== Danio rerio creld2 – Cysteine-rich with EGF-like domain protein 2 [Q7SXF6] ==

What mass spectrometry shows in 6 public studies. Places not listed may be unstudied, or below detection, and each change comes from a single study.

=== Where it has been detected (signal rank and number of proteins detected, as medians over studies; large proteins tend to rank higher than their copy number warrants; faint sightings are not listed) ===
• brain [no. 290 of 710 (1 study)]
• embryo [no. 2800 of 5700 (2 studies, 750 to 4800)]
• liver [no. 3200 of 5200 (1 study)]
• larval trunk [no. 3400 of 5700 (1 study)]
• PAC2 cells [no. 3800 of 6400 (1 study)]